Escherichia coli fliS, Flagellar secretion chaperone FliS

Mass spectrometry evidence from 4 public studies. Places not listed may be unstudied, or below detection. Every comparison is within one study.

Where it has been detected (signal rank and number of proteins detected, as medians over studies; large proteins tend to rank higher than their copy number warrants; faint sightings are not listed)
biofilm — no. 1700 of 2500 (1 study)

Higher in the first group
nitroxoline-resistant mutant M7 vs wild type [Escherichia coli ATCC 25922 grown to early stationary phase in Mueller-Hinton broth]: 1.6-fold (n=4)
recA deletion vs wild type, both treated with ciprofloxacin [Escherichia coli ATCC 25922 cultures in LB medium]: 1.7-fold (n=6)

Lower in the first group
tolC ybjP double deletion vs wild type, exponential phase [Escherichia coli BW25113 cells grown in Mueller Hinton broth, exponential phase]: quantified only in WT exponential (n=3)